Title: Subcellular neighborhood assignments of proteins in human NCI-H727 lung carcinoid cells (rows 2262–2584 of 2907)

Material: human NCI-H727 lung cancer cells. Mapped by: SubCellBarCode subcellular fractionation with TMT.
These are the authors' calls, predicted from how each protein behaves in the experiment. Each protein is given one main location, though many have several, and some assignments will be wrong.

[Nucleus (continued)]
RPS15: annotated in UniProt as cytoplasm; RPS16; RPS17; RPS18: annotated in UniProt as cytoplasm; RPS19; RPS19BP1; RPS2; RPS20: annotated in UniProt as cytoplasm; RPS21: annotated in UniProt as cytoplasm and cytosol; RPS23; RPS24; RPS25: annotated in UniProt as cytoplasm; RPS26: annotated in UniProt as cytoplasm and cytosol; RPS29: annotated in UniProt as cytoplasm and cytosol; RPS3; RPS3A; RPS4X; RPS5; RPS6.
RPS7; RPS8; RRP1; RRP12; RRP15; RRP1B; RRP36; RRP7A; RRP8; RRP9; RRS1; RSBN1L; RSF1; RSL1D1; RSL24D1; RSRC1; RSRC2; RTF1; RTL1: annotated in UniProt as membrane.
RUNX1; RYBP; S100PBP; SAFB; SAFB2; SALL1; SAMHD1; SAP130; SAP30; SAP30BP; SAP30L; SARS2: annotated in UniProt as mitochondrion; SART1; SART3; SCAF1; SCAF4; SCAF8; SCAND1; SCG2: annotated in UniProt as secreted.
SCG3: annotated in UniProt as cytoplasmic vesicle and secretory vesicle; SCMH1; SCML2; SCNM1; SCPEP1: annotated in UniProt as secreted; SDAD1; SDE2; SDF2: annotated in UniProt as secreted; SDF2L1: annotated in UniProt as endoplasmic reticulum; SDF4: annotated in UniProt as Golgi and cytoplasm; SDHAF3: annotated in UniProt as mitochondrion; SELENOF: annotated in UniProt as endoplasmic reticulum; SELENOH; SELENOP: annotated in UniProt as secreted; SENP1; SENP5; SENP6; SERBP1; SERPINA1: annotated in UniProt as secreted and endoplasmic reticulum.
SERPINA5: annotated in UniProt as secreted and extracellular space; SERPINB7: annotated in UniProt as cytoplasm; SERPINF1: annotated in UniProt as secreted and melanosome; SERPINH1: annotated in UniProt as endoplasmic reticulum; SERPINI1: annotated in UniProt as secreted and cytoplasmic vesicle; SET; SETD1A; SETDB1; SF1; SF3A1; SF3A2; SF3A3; SF3B1; SF3B2; SF3B3; SF3B4; SF3B5; SF3B6; SFMBT1.
SFMBT2; SFPQ; SFSWAP; SGO2; SH3D21; SHMT2; SIL1: annotated in UniProt as endoplasmic reticulum; SIM2; SIN3A; SIN3B; SIRT1; SIRT6; SIRT7; SIX4; SIX5; SKIV2L2; SKP2; SLBP; SLC4A1AP.
SLF1; SLU7; SLX4; SMARCA2; SMARCA5; SMARCC2; SMARCD1; SMARCD2; SMC1A; SMC3; SMC5; SMC6; SMCHD1; SMNDC1; SMOC1: annotated in UniProt as secreted and extracellular space; SMU1; SNAPC1; SNAPC4; SNIP1.
SNRNP200; SNRNP25; SNRNP27; SNRNP35; SNRNP40; SNRNP48; SNRNP70; SNRPA; SNRPA1; SNRPB2; SNRPC; SNRPD1; SNRPD3; SNU13; SNW1; SOBP; SOD2: annotated in UniProt as mitochondrion; SOX12; SOX13.
SOX4; SOX6; SOX9; SP1; SP110; SP3; SP4; SPATS2: annotated in UniProt as cytoplasm; SPATS2L; SPEN; SPIN1; SPIN3; SPOCK1: annotated in UniProt as secreted and extracellular space; SPOP; SPOPL; SPOUT1; SPTA1: annotated in UniProt as cytoplasm and cytoskeleton; SPTY2D1; SREK1.
SREK1IP1; SRF; SRFBP1: annotated in UniProt as cytoplasm and perinuclear region; SRP9: annotated in UniProt as cytoplasm; SRPK1; SRPK2; SRRM1; SRRM2; SRRM3; SRRT; SRSF1; SRSF11; SRSF2; SRSF3; SRSF5; SRSF6; SRSF7; SRSF8; SS18L1.
SS18L2; SSB; SSRP1; STAG1; STAG2; STAU1: annotated in UniProt as cytoplasm and rough endoplasmic reticulum; STAU2; STC1: annotated in UniProt as secreted; STC2: annotated in UniProt as secreted; STK11; STK35; STK40; STRBP: annotated in UniProt as cytoplasm; SUDS3; SUFU; SUGP1; SUGP2; SUMF1: annotated in UniProt as endoplasmic reticulum; SUMF2: annotated in UniProt as endoplasmic reticulum.
SUMO2; SUN1; SUN2; SUOX: annotated in UniProt as mitochondrion; SUPT16H; SUPT20H; SURF6; SUV39H1; SUV39H2; SYF2; SYMPK; SYNCRIP; SYNGR3: annotated in UniProt as cytoplasmic vesicle and secretory vesicle; SYTL2: annotated in UniProt as cytoplasm and cell membrane; TACO1: annotated in UniProt as mitochondrion; TADA2B; TADA3; TAF1; TAF10.
TAF12; TAF13; TAF15; TAF1A; TAF1B; TAF1C; TAF1D; TAF3; TAF4; TAF5; TAF5L; TAF9; TARBP2; TASP1; TBL1X; TBL1XR1; TBL1Y; TBL3; TBRG1.
TBX15; TBX18; TBX3; TBX5; TCEA2; TCEAL1; TCEAL9; TCEANC2; TCERG1; TCF12; TCF3; TCOF1; TDG; TDRD15; TDRD3; TERF2; TERF2IP; TET2; TET3.
TEX10; TFAP2C; TFB2M: annotated in UniProt as mitochondrion; TFDP2; TFIP11; TFPT; TGFB1: annotated in UniProt as secreted and extracellular space; TGFB2: annotated in UniProt as secreted and extracellular space; TGFBI: annotated in UniProt as secreted and extracellular space; TGIF1; THAP1; THAP11; THAP12; THAP4; THAP7; THAP9; THBS3; THOC1; THOC2.
THOC3; THOC5; THOC6; THOC7; THRAP3; THYN1; TIA1; TIAL1; TIMM8A: annotated in UniProt as mitochondrion; TIMP1: annotated in UniProt as secreted; TIMP2: annotated in UniProt as secreted; TIMP3: annotated in UniProt as secreted and extracellular space; TIPIN; TLE3; TLK2; TMA16; TMEM201; TMPO; TNRC6A: annotated in UniProt as cytoplasm and p-body.
TOE1; TOMM40L: annotated in UniProt as mitochondrion; TONSL; TOP1MT: annotated in UniProt as mitochondrion; TOP2A; TOP2B; TOP3B; TOPBP1; TOX3; TOX4; TP53; TP53BP1; TP73; TPP2; TPR; TRA2A; TRA2B; TRERF1; TRIM27.